## Mus musculus Vacuolar protein sorting-associated protein 35 (Vps35) [Q9EQH3] (entries 1 to 249 of 498)

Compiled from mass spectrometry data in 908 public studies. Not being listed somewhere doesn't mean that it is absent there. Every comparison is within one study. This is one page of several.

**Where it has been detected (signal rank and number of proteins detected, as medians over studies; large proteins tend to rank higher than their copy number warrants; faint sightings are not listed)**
mini-oocytes	no. 89 of 6000 (1 study)
alveolar macrophages	no. 93 of 4000 (1 study)
liver endothelial cells	no. 110 of 4100 (1 study)
preosteoclasts	no. 150 of 5600 (1 study)
hippocampal graft (Homo sapiens with Mus musculus)	no. 220 of 7600 (1 study)
glomeruli	no. 260 of 9700 (1 study)
iKras PDAC cells	no. 220 of 5100 (1 study)
B16 cells	no. 230 of 5600 (1 study)
N9 microglia	no. 250 of 6300 (1 study)
cortical cultures (Mus musculus with Human alphaherpesvirus 1)	no. 200 of 4100 (1 study)
liver sinusoidal endothelial cells	no. 260 of 6500 (1 study)
cortical cultures	no. 210 of 4200 (1 study)
peritoneal mast cells	no. 240 of 4700 (1 study)
NSC-34 cells	no. 280 of 6300 (1 study)
spinal cord stem cell cultures	no. 250 of 4900 (1 study)
lymph node fibroblastic reticular cells	no. 190 of 2800 (1 study)
glomerular endothelial cells	no. 230 of 4000 (1 study)
podocytes	no. 280 of 5500 (2 studies, 250 to 300)
hippocampal neurons	no. 320 of 7300 (2 studies, 160 to 480)
cortico-hippocampal neurons	no. 240 of 3800 (1 study)
nucleus pulposus	no. 250 of 4300 (1 study)
cortical astrocytes	no. 240 of 3900 (2 studies, 170 to 320)
subcutaneous adipose tissue	no. 320 of 6200 (2 studies, 300 to 340)
lens fiber cells	no. 200 of 2300 (1 study)
peripheral nerve	no. 220 of 2900 (1 study)
spinal cord macrophages	no. 380 of 8400 (1 study)
primary neurons	no. 300 of 5000 (2 studies, 210 to 390)
thalamus	no. 310 of 5200 (2 studies, 280 to 330)
embryo head	no. 370 of 7400 (1 study)
prefrontal cortex	no. 320 of 5600 (4 studies, 190 to 540)
mixed forebrain culture	no. 250 of 3300 (1 study)
kidney glomerulus	no. 410 of 8800 (1 study)
midbrain	no. 310 of 5100 (1 study)
C2C12 cells	no. 350 of 6100 (2 studies, 330 to 360)
MutuDC cells	no. 360 of 6400 (1 study)
E0771 cells	no. 360 of 6000 (1 study)
AML cells	no. 360 of 5600 (1 study)
skin fibroblasts	no. 350 of 5400 (1 study)
pericytes	no. 350 of 5000 (1 study)
TtT/GF cells	no. 220 of 2000 (1 study)
visceral adipose tissue	no. 390 of 6300 (2 studies, 320 to 460)
B16-F10 cells	no. 420 of 7400 (1 study)
ML-1 cells	no. 430 of 7000 (1 study)
cortical neurons (Mus musculus with West Nile virus)	no. 360 of 4800 (1 study)
hippocampal slice culture	no. 220 of 1800 (1 study)
ileum	no. 330 of 3800 (2 studies, 210 to 450)
cultured microglia	no. 450 of 7000 (1 study)
cardiac outflow tract	no. 440 of 6200 (1 study)
testis	no. 400 of 5200 (9 studies, middle half 360 to 440)
peritoneal macrophages	no. 470 of 6800 (1 study)
reprogrammed hepatocytes	no. 350 of 3800 (1 study)
medial prefrontal cortex	no. 280 of 2400 (1 study)
germinal vesicle oocytes	no. 350 of 3800 (2 studies, 280 to 430)
ventral tegmental area	no. 330 of 3200 (1 study)
BV-2 cells	no. 450 of 6000 (5 studies, 330 to 560)
peritoneal exudate cells	no. 400 of 4700 (1 study)
Hoxb8-derived macrophages	no. 420 of 5100 (2 studies, 290 to 550)
blood progenitor cells	no. 530 of 8300 (1 study)
cerebral cortex	no. 390 of 4400 (16 studies, middle half 310 to 460)
bone marrow-derived macrophages	no. 350 of 3600 (13 studies, middle half 190 to 440)
pluripotent stem cells	no. 490 of 7000 (1 study)
distal colon	no. 460 of 6000 (1 study)
gonadal adipose tissue	no. 480 of 6400 (1 study)
mesangial cells	no. 360 of 3500 (1 study)
hippocampus	no. 390 of 4100 (47 studies, middle half 300 to 500)
olfactory bulb	no. 370 of 3600 (3 studies, 220 to 510)
full-grown oocytes	no. 350 of 3200 (2 studies, 200 to 510)
macrophages	no. 460 of 5500 (2 studies)
neural retina	no. 490 of 6200 (2 studies, 490 to 500)
tenocytes	no. 490 of 6200 (1 study)
proximal colon	no. 480 of 5900 (1 study)
microglia	no. 470 of 5600 (10 studies, middle half 370 to 690)
dorsal root ganglion	no. 560 of 7900 (3 studies, 370 to 840)
cultured hippocampal neurons	no. 420 of 4400 (1 study)
neural progenitor cells	no. 430 of 4600 (2 studies, 250 to 620)
head	no. 480 of 5800 (1 study)
large intestine	no. 550 of 7300 (1 study)
bone marrow neutrophils	no. 400 of 3700 (4 studies, 200 to 500)
cortex	no. 320 of 2500 (5 studies, 270 to 1300)
spleen	no. 520 of 6300 (12 studies, middle half 400 to 900)
brain	no. 430 of 4400 (47 studies, middle half 330 to 560)
CLU177 cells	no. 420 of 4100 (1 study)
lung fibroblasts	no. 550 of 7100 (1 study)
round spermatids	no. 520 of 6100 (2 studies, 500 to 530)
cortical neurons	no. 460 of 4900 (9 studies, middle half 340 to 570)
lung adenocarcinoma cells	no. 490 of 5500 (1 study)
gonadal white adipocytes	no. 580 of 7600 (1 study)
KPK cells	no. 400 of 3700 (1 study)
spermatocytes	no. 560 of 7000 (1 study)
brainstem	no. 470 of 5000 (2 studies, 430 to 520)
neuroblastoma tumor	no. 610 of 8200 (2 studies)
Ba/F3 cells	no. 480 of 4900 (3 studies, 380 to 500)
subcutaneous white adipose tissue	no. 530 of 6100 (3 studies, 350 to 710)
LM3 cells	no. 520 of 5800 (1 study)
RAW264.7 cells	no. 490 of 5100 (4 studies, 430 to 680)
AML12 cells	no. 440 of 4100 (3 studies, 330 to 460)
left atrium	no. 510 of 5300 (2 studies, 500 to 520)
fibroblasts	no. 560 of 6400 (2 studies, 440 to 680)
striatum	no. 480 of 4700 (11 studies, middle half 380 to 570)
oocytes	no. 320 of 2000 (7 studies, 200 to 720)
dendritic cells	no. 170 of 560 (1 study)
NCU10K cells	no. 430 of 3600 (1 study)
lung tumor	no. 510 of 5000 (2 studies, 480 to 540)
diaphragm	no. 570 of 6100 (1 study)
LLC cells	no. 540 of 5500 (1 study)
thymus	no. 650 of 7800 (3 studies, 570 to 650)
Hoxb8-derived neutrophils	no. 460 of 3900 (1 study)
lung neutrophils	no. 470 of 4000 (2 studies, 260 to 680)
bone marrow inflammatory monocytes	no. 610 of 6700 (1 study)
forebrain	no. 510 of 4700 (2 studies, 220 to 800)
bone marrow	no. 500 of 4400 (4 studies, 430 to 940)
embryonic fibroblasts	no. 540 of 4800 (26 studies, middle half 400 to 710)
IMG microglial cells	no. 680 of 7700 (2 studies, 670 to 680)
right atrium	no. 570 of 5500 (2 studies, 560 to 580)
somites	no. 670 of 7500 (1 study)
bone marrow-derived dendritic cells	no. 420 of 2900 (2 studies, 410 to 420)
corpus callosum	no. 550 of 5100 (2 studies, 360 to 750)
activated CD4+ T cells	no. 530 of 4600 (2 studies, 420 to 640)
immortalized bone marrow-derived macrophages	no. 520 of 4400 (5 studies, 240 to 1200)
anterior presomitic mesoderm	no. 670 of 7500 (1 study)
B cells	no. 600 of 6000 (3 studies, 420 to 1100)
splenic red pulp macrophages	no. 630 of 6400 (1 study)
colon (Mus musculus with Citrobacter rodentium)	no. 540 of 4700 (1 study)
neocortex	no. 560 of 5100 (1 study)
activated B cells	no. 690 of 7800 (2 studies, 560 to 830)
lymph node T cells	no. 660 of 7000 (1 study)
posterior presomitic mesoderm	no. 680 of 7400 (1 study)
immortalized macrophages	no. 460 of 3400 (2 studies, 240 to 680)
pancreatic cancer cells	no. 670 of 7100 (1 study)
RAW264.7 cells (Mus musculus with Streptococcus suis)	no. 420 of 2800 (1 study)
paw skin	no. 660 of 6900 (2 studies, 660 to 670)
hepatocellular carcinoma tumor	no. 260 of 1100 (1 study)
forepaw	no. 470 of 3500 (1 study)
NIH-3T3 cells	no. 520 of 4300 (9 studies, middle half 440 to 770)
bone marrow-derived dendritic cells (Mus musculus with Murine coronavirus)	no. 410 of 2600 (1 study)
heart infarct border zone	no. 430 of 2900 (1 study)
MPC3 cells	no. 410 of 2500 (1 study)
adipose tissue	no. 660 of 6500 (1 study)
bEnd.3 cells	no. 590 of 5300 (2 studies, 430 to 760)
embryo	no. 600 of 5400 (2 studies, 420 to 770)
skeletal muscle endothelial cells	no. 230 of 810 (1 study)
alveolar type 2 cells	no. 500 of 3700 (1 study)
lung endothelial cells	no. 250 of 900 (1 study)
spleen B cells	no. 630 of 5900 (2 studies, 600 to 660)
lung	no. 580 of 5000 (22 studies, middle half 430 to 720)
kidney	no. 580 of 4800 (28 studies, middle half 450 to 700)
cochlea	no. 300 of 1300 (1 study)
kidney medullary cells	no. 540 of 4200 (1 study)
hypothalamus	no. 530 of 3900 (9 studies, middle half 490 to 620)
sciatic nerve	no. 620 of 5500 (6 studies, 170 to 1100)
leukemia stem cells	no. 660 of 6100 (2 studies, 570 to 740)
T-cell blasts	no. 540 of 4100 (1 study)
spleen T cells	no. 500 of 3300 (1 study)
KP-1 cells	no. 520 of 3600 (1 study)
ovary	no. 720 of 6900 (2 studies, 470 to 960)
thoracic aorta	no. 570 of 4400 (2 studies, 550 to 590)
blood myeloid cells	no. 680 of 6000 (1 study)
GT1-7 cells	no. 530 of 3700 (1 study)
pancreatic ductal adenocarcinoma xenograft (Homo sapiens with Mus musculus)	no. 460 of 2800 (1 study)
brain endothelial cells	no. 500 of 3100 (7 studies, 130 to 1000)
gastruloids	no. 640 of 5000 (1 study)
neural stem cells	no. 540 of 3600 (4 studies, 490 to 1100)
epididymal white adipose tissue	no. 630 of 4800 (5 studies, 120 to 820)
ventral mesencephalon	no. 350 of 1500 (1 study)
frontal cortex	no. 600 of 4200 (3 studies, 510 to 1100)
MII oocytes	no. 670 of 5200 (3 studies, 330 to 890)
medial forebrain bundle	no. 360 of 1500 (1 study)
naive CD4+ T cells	no. 550 of 3500 (4 studies, 310 to 780)
cortical thymic epithelial cells	no. 510 of 2900 (1 study)
cerebellum	no. 560 of 3500 (12 studies, middle half 430 to 670)
muscle	no. 560 of 3500 (3 studies, 510 to 800)
J774A.1 cells	no. 730 of 5900 (1 study)
nucleus accumbens	no. 390 of 1700 (4 studies, 330 to 440)
MH22a cells	no. 760 of 6300 (1 study)
stomach	no. 840 of 7700 (3 studies, 720 to 930)
Pfa1 cells	no. 610 of 4100 (1 study)
ear dermis	no. 430 of 2000 (1 study)
blood basophils	no. 590 of 3700 (1 study)
caudate putamen	no. 370 of 1500 (1 study)
dentate gyrus	no. 600 of 3800 (2 studies, 530 to 660)
natural killer cells	no. 650 of 4600 (2 studies, 540 to 770)
intestinal organoids	no. 660 of 4600 (3 studies, 600 to 670)
bone marrow-derived macrophages (Mus musculus with Mycobacterium avium)	no. 450 of 2100 (1 study)
cytotoxic T cells	no. 790 of 6600 (5 studies, 720 to 870)
cancer-associated fibroblasts	no. 730 of 5500 (1 study)
back skin dermis	no. 430 of 1900 (1 study)
MEF cells	no. 700 of 5100 (1 study)
muscle satellite cells	no. 510 of 2700 (1 study)
retina	no. 550 of 3000 (14 studies, middle half 330 to 660)
calvaria	no. 670 of 4600 (1 study)
Hoxb8 progenitor cells	no. 690 of 4800 (1 study)
CGR8 cells	no. 780 of 6000 (1 study)
tail tendon	no. 480 of 2300 (1 study)
heart	no. 590 of 3400 (36 studies, middle half 520 to 780)
blastocyst	no. 650 of 4200 (5 studies, 480 to 1300)
1-cell embryo	no. 450 of 2000 (2 studies, 400 to 510)
late 1-cell embryo	no. 740 of 5200 (2 studies, 620 to 870)
8-cell embryo	no. 450 of 1900 (4 studies, 350 to 1000)
late 2-cell embryo	no. 740 of 5200 (2 studies, 550 to 930)
spinal cord	no. 590 of 3300 (6 studies, 470 to 840)
cornea	no. 330 of 1000 (2 studies)
suprachiasmatic nucleus	no. 400 of 1500 (1 study)
forearm bone	no. 840 of 6400 (1 study)
activated splenocytes	no. 740 of 5000 (1 study)
naive CD8+ T cells	no. 720 of 4700 (2 studies, 570 to 880)
2-cell embryo	no. 450 of 1800 (2 studies, 360 to 550)
heart endothelial cells	no. 300 of 820 (1 study)
jejunum	no. 720 of 4500 (4 studies, 240 to 1400)
colon	no. 620 of 3300 (12 studies, middle half 520 to 660)
brown adipose tissue	no. 660 of 3800 (12 studies, middle half 480 to 840)
3T3-L1 adipocytes	no. 580 of 3000 (1 study)
back skin	no. 640 of 3600 (1 study)
4-cell embryo	no. 440 of 1700 (4 studies, 320 to 930)
pancreas	no. 750 of 4800 (4 studies, 280 to 1100)
tear fluid	no. 390 of 1300 (2 studies, 260 to 520)
left ventricle	no. 740 of 4700 (6 studies, 580 to 3200)
CD4+ T cells	no. 880 of 6600 (8 studies, middle half 790 to 960)
granulosa cells	no. 620 of 3200 (1 study)
forebrain excitatory neurons	no. 750 of 4700 (1 study)
embryonic stem cells	no. 780 of 4900 (26 studies, middle half 590 to 1000)
bone marrow monocytes	no. 710 of 4100 (1 study)
cornea (Mus musculus with Homo sapiens)	no. 320 of 830 (1 study)
calvarial osteoblasts	no. 770 of 4800 (1 study)
preCFU-E bone marrow progenitors	no. 740 of 4400 (1 study)
kidney tubules	no. 870 of 6100 (2 studies, 810 to 930)
preMegE bone marrow progenitors	no. 730 of 4200 (1 study)
CD8+ T cells	no. 900 of 6500 (15 studies, middle half 620 to 1300)
monocytic MDSCs	no. 480 of 1900 (1 study)
mIMCD-3 cells	no. 800 of 5100 (2 studies, 770 to 820)
right ventricle	no. 780 of 4800 (4 studies, 530 to 3100)
sublingual gland	no. 710 of 3900 (1 study)
small intestine	no. 900 of 6000 (2 studies, 870 to 920)
glomerulus	no. 750 of 4200 (5 studies, 370 to 1400)
lens	no. 640 of 3100 (2 studies, 600 to 690)
induced regulatory T cells	no. 720 of 3800 (1 study)
inhibitory forebrain neurons	no. 720 of 3800 (1 study)
BMA3.1A7 cells	no. 870 of 5500 (1 study)
cortical GFP-negative cells	no. 740 of 3900 (2 studies, 700 to 770)
submandibular gland	no. 730 of 3900 (1 study)
aorta	no. 700 of 3600 (5 studies, 430 to 940)
heart left ventricle	no. 590 of 2500 (8 studies, middle half 500 to 740)
osteoclasts	no. 700 of 3400 (1 study)
myeloid-derived suppressor cells	no. 220 of 340 (1 study)
T cells	no. 850 of 5100 (4 studies, 650 to 1000)
gastric epithelial cells	no. 790 of 4400 (1 study)
Neuro-2a cells	no. 870 of 5200 (4 studies, 800 to 1000)
bone marrow pro/pre-B cells	no. 780 of 4200 (1 study)
γδT17 cells	no. 940 of 6100 (1 study)
kidney cortex	no. 500 of 1700 (2 studies, 490 to 520)